**Saccharomyces cerevisiae MTW1 – Kinetochore-associated protein MTW1**

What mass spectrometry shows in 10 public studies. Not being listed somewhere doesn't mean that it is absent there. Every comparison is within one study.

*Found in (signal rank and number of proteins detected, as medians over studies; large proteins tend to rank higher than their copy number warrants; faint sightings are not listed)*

cultured cells [no. 2400 of 3800 (8 studies, middle half 1600 to 2600)]

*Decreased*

chromatin fraction of alpha-factor G1-arrested Saccharomyces cerevisiae cells | Zeocin vs untreated, in wild-type cells | 1.3× (n=3)

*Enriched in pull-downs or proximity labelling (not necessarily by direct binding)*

anti-FLAG pull-downs of Sgo1-6His-3FLAG from benomyl-arrested Saccharomyces cerevisiae cells vs anti-FLAG pull-downs of untagged Sgo1 from benomyl-arrested Saccharomyces cerevisiae cells | Sgo1-FLAG pull-down vs untagged control | 12× (n=5)